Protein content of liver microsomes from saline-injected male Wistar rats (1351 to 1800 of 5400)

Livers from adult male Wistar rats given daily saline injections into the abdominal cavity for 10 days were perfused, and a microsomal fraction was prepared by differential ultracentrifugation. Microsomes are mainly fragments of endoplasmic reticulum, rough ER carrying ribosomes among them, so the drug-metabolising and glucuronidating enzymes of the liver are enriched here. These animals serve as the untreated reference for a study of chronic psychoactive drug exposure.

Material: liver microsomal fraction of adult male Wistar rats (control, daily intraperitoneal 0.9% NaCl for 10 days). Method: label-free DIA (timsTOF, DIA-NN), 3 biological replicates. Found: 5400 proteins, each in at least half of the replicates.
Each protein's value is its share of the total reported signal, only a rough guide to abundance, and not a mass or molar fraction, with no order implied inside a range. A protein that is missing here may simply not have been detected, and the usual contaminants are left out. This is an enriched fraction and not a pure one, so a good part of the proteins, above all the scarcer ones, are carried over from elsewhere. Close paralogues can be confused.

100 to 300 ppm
- A0ABK0M0I9 (Ig-like domain-containing protein)
- Afm (Afamin)
- Cd99 (CD99 molecule (Xg blood group))
- Cmpk1 (UMP-CMP kinase)
- Cnih1 (Cornichon family member 1)
- Cox7a2l (Cytochrome c oxidase subunit 7A2-like, mitochondrial)
- Ctsb (Cathepsin B)
- Fitm2 (Fat storage-inducing transmembrane protein 2)
- Hsd3b7 (Hydroxy-delta-5-steroid dehydrogenase, 3 beta- and steroid delta-isomerase 7)
- Ptms (Parathymosin)
- Raly (RALY heterogeneous nuclear ribonucleoprotein)
- Rbm39 (RNA binding motif protein 39)
- Rt1-ec3 (RT1 class Ia, locus A2)
- Sri (Sorcin)
- Tomm70 (Mitochondrial import receptor subunit TOM70)
- Tram1 (Translocating chain-associated membrane protein 1)

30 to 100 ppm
- A0ABK0L3S9 (Ig-like domain-containing protein)
- A2m (Alpha-2-macroglobulin)
- Aadat (Kynurenine/alpha-aminoadipate aminotransferase, mitochondrial)
- Aass (Aminoadipate-semialdehyde synthase)
- Abat (4-aminobutyrate aminotransferase, mitochondrial)
- Abca1 (P-type phospholipid transporter)
- Abcb6 (ATP-binding cassette sub-family B member 6)
- Abhd1 (Protein ABHD1)
- Abhd12 (Lysophosphatidylserine lipase ABHD12)
- Abhd6 (Monoacylglycerol lipase ABHD6)
- Acacb (acetyl-CoA carboxylase)
- Acbd3 (Golgi resident protein GCP60)
- Acbd5 (Acyl-CoA-binding domain-containing protein 5)
- Acnat2 (Acyl-coenzyme A amino acid N-acyltransferase 2)
- Acp6 (acid phosphatase)
- Acsbg1 (Long-chain-fatty-acid--CoA ligase ACSBG1)
- Actc1 (Actin, alpha cardiac muscle 1)
- Actr2 (Actin-related protein 2)
- Add2 (Beta-adducin)
- Adgre1 (Adhesion G protein-coupled receptor E2)
- Adpgk (ADP-dependent glucokinase)
- Adss2 (Adenylosuccinate synthetase isozyme 2)
- Adtrp (Androgen-dependent TFPI-regulating protein)
- Afg3l2 (AFG3 like matrix AAA peptidase subunit 2)
- Afmid (Kynurenine formamidase)
- Ago2 (Protein argonaute-2)
- Agt (Angiotensinogen)
- Ahcyl1 (S-adenosylhomocysteine hydrolase-like protein 1)
- Aimp1 (Aminoacyl tRNA synthetase complex-interacting multifunctional protein 1)
- Akr1c12l1 (Aldo-keto reductase family 1, member C12-like 1)
- Aldh1a7 (Aldehyde dehydrogenase, cytosolic 1)
- Alg11 (GDP-Man:Man(3)GlcNAc(2)-PP-Dol alpha-1,2-mannosyltransferase)
- Alg2 (Alpha-1,3/1,6-mannosyltransferase ALG2)
- Amacr (Alpha-methylacyl-CoA racemase)
- Amy1 (Alpha-amylase)
- Anapc4 (Anaphase-promoting complex subunit 4)
- Anpep (Aminopeptidase N)
- Anxa11 (Annexin)
- Anxa4 (Annexin)
- Aox3 (aldehyde oxidase)
- Ap1g1 (AP-1 complex subunit gamma)
- Ap1m1 (AP-1 complex subunit mu-1)
- Ap2s1 (AP-2 complex subunit sigma)
- Apeh (Acylamino-acid-releasing enzyme)
- Aph1a (Carbonic anhydrase 14)
- Apom (Apolipoprotein M)
- Apool (MICOS complex subunit)
- Arcn1 (Coatomer subunit delta)
- Arf4 (ADP-ribosylation factor 4)
- Arhgef12 (Rho guanine nucleotide exchange factor 12)
- Arpc2 (Actin-related protein 2/3 complex subunit 2)
- Arpc4 (Actin-related protein 2/3 complex subunit 4)
- As3mt (Arsenite methyltransferase)
- Asah1 (Acid ceramidase)
- Aspdh (Aspartate dehydrogenase domain-containing protein)
- Asph (Aspartyl/asparaginyl beta-hydroxylase)
- Atad3a (ATPase family AAA domain-containing protein 3A)
- Atp13a1 (Endoplasmic reticulum transmembrane helix translocase)
- Atp1b3 (Sodium/potassium-transporting ATPase subunit beta-3)
- Atp6v1a (V-type proton ATPase catalytic subunit A)
- Atp6v1b2 (V-type proton ATPase subunit B, brain isoform)
- Atp7b (Copper-transporting ATPase 2)
- Atp9a (Phospholipid-transporting ATPase)
- Atrn (Attractin)
- Aup1 (Lipid droplet-regulating VLDL assembly factor AUP1)
- Banf1 (Barrier-to-autointegration factor)
- Bclaf1 (Mitochondrial fission regulator 2)
- Birc6 (Dual E2 ubiquitin-conjugating enzyme/E3 ubiquitin-protein ligase BIRC6)
- Blmh (Bleomycin hydrolase)
- Blvra (Biliverdin reductase A)
- Bphl (Biphenyl hydrolase like)
- Brix1 (Ribosome biogenesis protein BRX1 homolog)
- Btbd1 (BTB (POZ) domain containing 1)
- Bud31 (Protein BUD31 homolog)
- C10h5orf15 (Similar to human chromosome 5 open reading frame 15)
- C1rl (Complement C1r subcomponent like)
- C4bpb (C4b-binding protein beta chain)
- C5 (Complement C5)
- C5h1orf50 (Similar to human chromosome 1 open reading frame 50)
- Ca1 (Carbonic anhydrase 1)
- Cand1 (Cullin-associated NEDD8-dissociated protein 1)
- Capn1 (Calpain-1 catalytic subunit)
- Ccdc9 (Coiled-coil domain containing 9)
- Cct7 (T-complex protein 1 subunit eta)
- Cd2ap (CD2-associated protein)
- Cd2bp2 (CD2 antigen cytoplasmic tail-binding protein 2)
- Cdc5l (Cell division cycle 5-like protein)
- Cdo1 (Cysteine dioxygenase type 1)
- Cds2 (Phosphatidate cytidylyltransferase 2)
- Celf1 (CUGBP, Elav-like family member 1)
- Ces2 (Carboxylic ester hydrolase)
- Ces2c (Acylcarnitine hydrolase)
- Ces2g (Carboxylic ester hydrolase)
- Cfb (Complement factor B)
- Cfhr4 (Complement factor H-related 4)
- Chchd2 (Coiled-coil-helix-coiled-coil-helix domain containing 2)
- Chchd6 (MICOS complex subunit Mic25)
- Cirbp (Cold-inducible RNA-binding protein)
- Cndp2 (Cytosolic non-specific dipeptidase)
- Cnpy3 (Protein canopy homolog 3)
- Cops2 (COP9 signalosome complex subunit 2)
- Coq5 (2-methoxy-6-polyprenyl-1,4-benzoquinol methylase, mitochondrial)
- Coq6 (Ubiquinone biosynthesis monooxygenase COQ6, mitochondrial)
- Cotl1 (Coactosin-like protein)
- Cox14 (Cytochrome c oxidase assembly protein COX14)
- Cpd (Carboxypeptidase D)
- Csde1 (Cold shock domain-containing protein E1)
- Cst3 (Cystatin-C)
- Ctif (Cap binding complex dependent translation initiation factor)
- Ctsc (Dipeptidyl peptidase 1)
- Ctsg (Cathepsin G)
- Cttn (Src substrate cortactin)
- Cuta (Protein CutA)
- Cyp20a1 (Cytochrome P450, family 20, subfamily a, polypeptide 1)
- Cyp2b14 (Cytochrome P450)
- Cyp4f17 (Cytochrome P450, family 4, subfamily f, polypeptide 39)
- Daglb (Diacylglycerol lipase-beta)
- Dap3 (Small ribosomal subunit protein mS29)
- Dcaf11 (DDB1- and CUL4-associated factor 11)
- Dctn4 (Dynactin subunit 4)
- Ddc (Aromatic-L-amino-acid decarboxylase)
- Ddx1 (ATP-dependent RNA helicase DDX1)
- Ddx39b (Spliceosome RNA helicase Ddx39b)
- Ddx50 (RNA helicase)
- Dgat1 (O-acyltransferase)
- Dhrs13 (Dehydrogenase/reductase 13)
- Dhrsx (Polyprenol dehydrogenase)
- Dhx36 (ATP-dependent DNA/RNA helicase DHX36)
- Dipk2a (Divergent protein kinase domain 2A)
- Dmgdh (Dimethylglycine dehydrogenase, mitochondrial)
- Dolpp1 (Dolichyldiphosphatase)
- Dpep1 (Dipeptidase 1)
- Dpt (Dermatopontin)
- Dpysl2 (Dihydropyrimidinase-related protein 2)
- Dstn (Destrin)
- Dync1i2 (Cytoplasmic dynein 1 intermediate chain 2)
- Dynlt3 (Dynein light chain Tctex-type 3)
- Ece1 (Endothelin-converting enzyme 1)
- Eci2 (Enoyl-CoA delta isomerase 2)
- Eef1a2 (Elongation factor 1-alpha 2)
- Ehd2 (EH domain-containing protein 2)
- Eif2s3y (Eukaryotic translation initiation factor 2 subunit 3, Y-linked)
- Eif3b (Eukaryotic translation initiation factor 3 subunit B)
- Eif3c (Eukaryotic translation initiation factor 3 subunit C)
- Eif3d (Eukaryotic translation initiation factor 3 subunit D)
- Eif3e (Eukaryotic translation initiation factor 3 subunit E)
- Eif3f (Eukaryotic translation initiation factor 3 subunit F)
- Eif3g (Eukaryotic translation initiation factor 3 subunit G)
- Eif3h (Eukaryotic translation initiation factor 3 subunit H)
- Eif3l (Eukaryotic translation initiation factor 3 subunit L)
- Eif4a1 (RNA helicase)
- Emc4 (ER membrane protein complex subunit 4)
- Emc7 (Endoplasmic reticulum membrane protein complex subunit 7)
- Emd (Emerin)
- Enpp1 (Ectonucleotide pyrophosphatase/phosphodiesterase family member 1)
- ENSRNOG00000070921 (SEC24 homolog D, COPII coat complex component)
- Epb41 (Protein 4.1)
- Epn1 (Epsin-1)
- Ergic2 (Endoplasmic reticulum-Golgi intermediate compartment protein)
- Erlec1 (Endoplasmic reticulum lectin)
- Exosc9 (Exosome complex component RRP45)
- Fam162a (Protein FAM162A)
- Fbn1 (Fibrillin-1)
- Fcgrt (IgG receptor FcRn large subunit p51)
- Fkbp11 (peptidylprolyl isomerase)
- Flna (Filamin A)
- Flnb (Filamin B)
- Fn3krp (protein-ribulosamine 3-kinase)
- Fubp3 (Far upstream element binding protein 3)
- Galnt2 (Polypeptide N-acetylgalactosaminyltransferase)
- Gas2 (Growth arrest-specific protein 2)
- Gclm (Glutamate--cysteine ligase regulatory subunit)
- Gda (Guanine deaminase)
- Get3 (ATPase Get3)
- Gimd1 (GTPase IMAP family member GIMD1)
- Gjb1 (Gap junction beta-1 protein)
- Gk (Glycerol kinase)
- Gldc (Glycine cleavage system P protein)
- Glo1 (Lactoylglutathione lyase)
- Gltpd2 (Glycolipid transfer protein domain containing 2)
- Gm2a (Ganglioside GM2 activator)
- Gmppa (Mannose-1-phosphate guanylyltransferase regulatory subunit alpha)
- Gpam (Glycerol-3-phosphate acyltransferase 1, mitochondrial)
- Grsf1 (G-rich sequence factor 1)
- Gsr (Glutathione reductase)
- Gsta2 (Glutathione S-transferase alpha-2)
- Gstm3 (Glutathione S-transferase)
- H1-0 (Histone H1.0)
- Hacd2 (Very-long-chain (3R)-3-hydroxyacyl-CoA dehydratase)
- Hebp1 (Heme-binding protein 1)
- Hectd3 (E3 ubiquitin-protein ligase HECTD3)
- Hectd4 (HECT domain E3 ubiquitin protein ligase 4)
- Hnrnpdl (Heterogeneous nuclear ribonucleoprotein D-like)
- Hnrnph3 (Heterogeneous nuclear ribonucleoprotein H3)
- Hsph1 (Heat shock protein 105 kDa)
- Ifi35 (Interferon-induced protein 35)
- Igf2bp3 (Insulin-like growth factor 2 mRNA binding protein 3)
- Inpp5k (Inositol polyphosphate-5-phosphatase K)
- Ipo5 (Importin 5)
- Iqgap2 (IQ motif containing GTPase activating protein 2)
- Itfg1 (Integrin alpha FG-GAP repeat containing 1)
- Itih1 (Inter-alpha-trypsin inhibitor heavy chain H1)
- Itih2 (Inter-alpha-trypsin inhibitor heavy chain 2)
- Kdelr2 (ER lumen protein-retaining receptor 2)
- Kdelr3 (ER lumen protein-retaining receptor)
- Kras (GTPase KRas)
- Kyat1 (Kynurenine--oxoglutarate transaminase 1)
- Kynu (Kynureninase)
- Lamtor3 (Ragulator complex protein LAMTOR3)
- Lgals3 (Galectin-3)
- Lgmn (Legumain)
- Lipc (Hepatic triacylglycerol lipase)
- Lmna (Lamin A/C)
- Lmnb1 (Lamin-B1)
- LOC679368 (Carboxylic ester hydrolase)
- Lrrc66 (Leucine rich repeat containing 66)
- Lsm2 (U6 snRNA-associated Sm-like protein LSm2)
- Lsm4 (LSM4 homolog, U6 small nuclear RNA and mRNA degradation associated)
- Lsr (Lipolysis-stimulated lipoprotein receptor)
- Magoh (Protein mago nashi homolog)
- Man1a2 (alpha-1,2-Mannosidase)
- Man2c1 (Alpha-mannosidase 2C1)
- Manba (Beta-mannosidase)
- Manea (Glycoprotein endo-alpha-1,2-mannosidase)
- Map2k4 (mitogen-activated protein kinase kinase)
- Mboat7 (Leukocyte receptor cluster member 4)
- Me1 (Malic enzyme)
- Med16 (Mediator of RNA polymerase II transcription subunit 16)
- Mesd (LRP chaperone MESD)
- Mgat1 (Alpha-1,3-mannosyl-glycoprotein 2-beta-N-acetylglucosaminyltransferase)
- Mix23 (Protein MIX23)
- Mmgt1 (ER membrane protein complex subunit 5)
- Mospd2 (Motile sperm domain-containing protein 2)
- Mphosph10 (U3 small nucleolar ribonucleoprotein protein MPP10)
- Mpv17 (Mitochondrial inner membrane protein Mpv17)
- Mrpl1 (Large ribosomal subunit protein uL1m)
- Mrpl10 (Large ribosomal subunit protein uL10m)
- Mrpl15 (Large ribosomal subunit protein uL15m)
- Mrpl2 (Large ribosomal subunit protein uL2m)
- Mrpl22 (Large ribosomal subunit protein uL22m)
- Mrpl3 (Large ribosomal subunit protein uL3m)
- Mrpl37 (Large ribosomal subunit protein mL37)
- Mrpl39 (Large ribosomal subunit protein mL39)
- Mrpl40 (Large ribosomal subunit protein mL40)
- Mrpl47 (Large ribosomal subunit protein uL29m)
- Mrpl9 (Large ribosomal subunit protein bL9m)
- Mrps10 (Small ribosomal subunit protein uS10m)
- Mrps17 (Mitochondrial ribosomal protein S17)
- Mrps18a (Mitochondrial ribosomal protein S18A)
- Mrps23 (Small ribosomal subunit protein mS23)
- Mrps26 (Small ribosomal subunit protein mS26)
- Mrps27 (Small ribosomal subunit protein mS27)
- Mrps30 (Mitochondrial ribosomal protein S30)
- Mrps34 (SplA/ryanodine receptor domain and SOCS box containing 3)
- Mrps9 (Small ribosomal subunit protein uS9m)
- Msra (Mitochondrial peptide methionine sulfoxide reductase)
- Mt-atp6 (ATP synthase F(0) complex subunit a)
- Mt-nd2 (NADH-ubiquinone oxidoreductase chain 2)
- Mtor (Serine/threonine-protein kinase mTOR)
- Mtpn (Myotrophin)
- Mycbp (Myc binding protein)
- Mylk (Myosin light chain kinase, smooth muscle)
- Naaladl2 (N-acetylated alpha-linked acidic dipeptidase-like 2)
- Naca (Nascent polypeptide associated complex subunit alpha)
- Nat8f4 (N-acetyltransferase 8 (GCN5-related) family member 4)
- Ncbp3 (Nuclear cap-binding protein subunit 3)
- Ncln (BOS complex subunit NCLN)
- Ncstn (Nicastrin)
- Ndufb1 (NADH dehydrogenase [ubiquinone] 1 beta subcomplex subunit 1)
- Ndufb5 (NADH dehydrogenase [ubiquinone] 1 beta subcomplex subunit 5, mitochondrial)
- Nhp2 (H/ACA ribonucleoprotein complex subunit 2)
- Nol9 (Polynucleotide 5'-hydroxyl-kinase NOL9)
- Nomo1 (Nodal modulator 1)
- Nop10 (H/ACA ribonucleoprotein complex subunit 3)
- Nop16 (Nucleolar protein 16)
- Oat (Ornithine aminotransferase, mitochondrial)
- Opa1 (Dynamin-like GTPase OPA1, mitochondrial)
- Osbp (Oxysterol-binding protein)
- P20759 (Ig gamma-1 chain C region)
- Pafah1b2 (Platelet-activating factor acetylhydrolase IB subunit alpha2)
- Pam16 (Presequence translocase associated motor 16)
- Pbld (Phenazine biosynthesis-like domain-containing protein)
- Pcyt2 (Ethanolamine-phosphate cytidylyltransferase)
- Phkb (Phosphorylase b kinase regulatory subunit)
- Phkg2 (Phosphorylase b kinase gamma catalytic chain, liver/testis isoform)
- Phyh (Phytanoyl-CoA dioxygenase, peroxisomal)
- Pip4p1 (Type 1 phosphatidylinositol 4,5-bisphosphate 4-phosphatase)
- Plbd1 (Phospholipase B-like 1)
- Plpp3 (Phospholipid phosphatase 3)
- Pls3 (Plastin-3)
- Polr2b (DNA-directed RNA polymerase subunit beta)
- Ppp1ca (Serine/threonine-protein phosphatase PP1-alpha catalytic subunit)
- Prdx3 (Thioredoxin-dependent peroxide reductase, mitochondrial)
- Prkaa2 (5'-AMP-activated protein kinase catalytic subunit alpha-2)
- Prkaca (cAMP-dependent protein kinase catalytic subunit alpha)
- Prpsap2 (Phosphoribosyl pyrophosphate synthase-associated protein 2)
- Psmd5 (26S proteasome non-ATPase regulatory subunit 5)
- Psme4 (Proteasome activator complex subunit 4)
- Ptbp3 (Polypyrimidine tract-binding protein 3)
- Ptpmt1 (Phosphatidylglycerophosphatase and protein-tyrosine phosphatase 1)
- Ptprf (Receptor-type tyrosine-protein phosphatase F)
- Ptrh2 (peptidyl-tRNA hydrolase)
- Pwp1 (PWP1 homolog, endonuclein)
- Pym1 (PYM homolog 1, exon junction complex associated factor)
- Q6AY72 (UPF0449 protein C19orf25 homolog)
- Qprt (Nicotinate-nucleotide pyrophosphorylase [carboxylating])
- Qsox2 (Sulfhydryl oxidase)
- Rab17 (Ras-related protein Rab-17)
- Rab29 (Ras-related protein Rab-7L1)
- Rab4b (Ras-related protein Rab-4B)
- Rab5a (Ras-related protein Rab-5A)
- Rac1 (Ras-related C3 botulinum toxin substrate 1)
- Rac2 (small monomeric GTPase)
- Rangap1 (Ran GTPase-activating protein 1)
- Rap1a (Ras-related protein Rap-1A)
- Rbm47 (RNA-binding protein 47)
- Rbm4b (RNA-binding protein 4B)
- Rbmxl1 (Rbmx like 1)
- Reep3 (Receptor expression-enhancing protein)
- Rhog (Rho-related GTP-binding protein RhoG)
- Rmnd1 (Required for meiotic nuclear division 1 homolog)
- Rnf213 (Ring finger protein 213)
- Rpa1 (Replication protein A subunit)
- Rpf2 (Ribosome production factor 2 homolog)
- Rprd1b (Regulation of nuclear pre-mRNA domain-containing protein)
- Rrs1 (Ribosome biogenesis regulatory protein homolog)
- RT1-B (Rano class II histocompatibility antigen, A beta chain)
- Rtcb (RNA-splicing ligase RtcB homolog)
- Rtp3 (Receptor (chemosensory) transporter protein 3)
- Rtp4 (Receptor (chemosensory) transporter protein 4)
- Ruvbl2 (RuvB-like helicase)
- S100a11 (Protein S100-A11)
- S100a8 (Protein S100-A8)
- S100a9 (Protein S100-A9)
- Samm50 (Sorting and assembly machinery component 50 homolog)
- Sardh (Sarcosine dehydrogenase, mitochondrial)
- Scamp2 (Secretory carrier-associated membrane protein)
- Scarb2 (Lysosome membrane protein 2)
- Scpep1 (Retinoid-inducible serine carboxypeptidase)
- Sdhd (Succinate dehydrogenase [ubiquinone] cytochrome b small subunit, mitochondrial)
- Sec13 (Protein SEC13 homolog)
- Sec16b (Protein transport protein Sec16B)
- Sec24a (SEC24 homolog A, COPII coat complex component)
- Sec31a (Protein transport protein Sec31A)
- Septin7 (Septin-7)
- Serbp1 (SERPINE1 mRNA-binding protein 1)
- Serpina3m (Serpin family A member 3M)
- Serping1 (Plasma protease C1 inhibitor)
- Sf3b6 (Splicing factor 3B subunit 6)
- Sh3bgrl3 (SH3 domain-binding glutamic acid-rich-like protein 3)
- Shmt2 (Serine hydroxymethyltransferase)
- Sigirr (Single Ig IL-1-related receptor)
- Sigmar1 (Sigma non-opioid intracellular receptor 1)
- Sil1 (Nucleotide exchange factor SIL1)
- Skp1 (S-phase kinase-associated protein 1)
- Slc13a3 (Na(+)/dicarboxylate cotransporter 3)
- Slc16a1 (Monocarboxylate transporter 1)
- Slc22a7 (Solute carrier family 22 member 7)
- Slc25a12 (Solute carrier family 25 member 12)
- Slc25a42 (Mitochondrial coenzyme A transporter SLC25A42)
- Slc27a4 (Arachidonate--CoA ligase)
- Slc30a7 (Zinc transporter 7)
- Slc35b1 (Solute carrier family 35 member B1)
- Slco1a1 (Solute carrier organic anion transporter family member 1A1)
- Smim26 (Small integral membrane protein 26)
- Snrnp40 (U5 small nuclear ribonucleoprotein 40 kDa protein)
- Snrpa1 (Small nuclear ribonucleoprotein polypeptide A')
- Snrpf (Small nuclear ribonucleoprotein F)
- Soat2 (O-acyltransferase)
- Sparc (SPARC)
- Sptan1 (Spectrin, alpha, non-erythrocytic 1)
- Sptb (Spectrin beta chain)
- Srp68 (Signal recognition particle subunit SRP68)
- St3gal1 (CMP-N-acetylneuraminate-beta-galactosamide-alpha-2,3-sialyltransferase 1)
- Stim2 (Stromal interaction molecule 2)
- Stra6l (Hypothetical LOC298077)
- Stx18 (Syntaxin-18)
- Stx8 (Syntaxin-8)
- Sucla2 (Succinate--CoA ligase)
- Sult1c2 (Sulfotransferase)
- Syngr1 (Synaptogyrin 1)
- Taldo1 (Transaldolase)
- Tap1 (Antigen peptide transporter 1)
- Tap2 (Antigen peptide transporter 2)
- Tars1 (threonine--tRNA ligase)
- Tcf25 (Transcription factor 25)
- Tcirg1 (V-type proton ATPase subunit a)
- Tex2 (Testis expressed 2)
- Them6 (Protein THEM6)
- Thop1 (Thimet oligopeptidase)
- Tial1 (Nucleolysin TIAR)
- Timm8b (Mitochondrial import inner membrane translocase subunit Tim8 B)
- Tm6sf2 (Transmembrane 6 superfamily member 2)
- Tmed4 (Transmembrane p24 trafficking protein 4)
- Tmem176a (Transmembrane protein 176A)
- Tmem176b (Transmembrane protein 176B)
- Tmem30a (Cell cycle control protein)
- Tmem62 (Transmembrane protein 62)
- Tmem97 (Sigma intracellular receptor 2)
- Tmod3 (Tropomodulin 3)
- Tom1 (Target of myb1 membrane trafficking protein)
- Tomm40 (Translocase of outer mitochondrial membrane 40)
- Tor1aip1 (Torsin-1A-interacting protein 1)
- Tor1aip2 (Torsin-1A-interacting protein 2)
- Tpm1 (Tropomyosin 1)
- Tpst1 (Protein-tyrosine sulfotransferase 1)
- Trrap (Transformation/transcription domain-associated protein)
- Tssc4 (U5 small nuclear ribonucleoprotein TSSC4)
- Ttpa (Alpha tocopherol transfer protein)
- U2af1 (U2 small nuclear RNA auxiliary factor 1)
- Uba1 (Ubiquitin-like modifier-activating enzyme 1)
- Ube2g2 (Ubiquitin-conjugating enzyme E2G 2)
- Ube4a (Ubiquitin conjugation factor E4 A)
- Ubqln1 (Ubiquilin 1)
- Uchl3 (Ubiquitin carboxyl-terminal hydrolase isozyme L3)
- Ufc1 (Ubiquitin-fold modifier-conjugating enzyme 1)
- Uqcrq (Cytochrome b-c1 complex subunit 8)
- Urad (2-oxo-4-hydroxy-4-carboxy-5-ureidoimidazoline decarboxylase)
- Usp33 (Ubiquitin carboxyl-terminal hydrolase)
- Usp9x (ubiquitinyl hydrolase 1)
- Vamp3 (Vesicle-associated membrane protein 3)
- Vapb (Vesicle-associated membrane protein-associated protein B)
- Vars1 (Valine--tRNA ligase)
- Vps13c (Vacuolar protein sorting 13 homolog C)
- Wdr36 (WD repeat domain 36)
- Xpo7 (Exportin 7)
- Yipf6 (Protein YIPF6)
- Ywhag (14-3-3 protein gamma)
- Zfp326 (DBIRD complex subunit ZNF326)
- Zfp800 (Zinc finger protein 800)
- Zmpste24 (CAAX prenyl protease)
- Znf22 (Zinc finger protein 22)
- Znfx1 (Zinc finger, NFX1-type containing 1)
- Zzef1 (Zinc finger ZZ-type and EF-hand domain containing 1)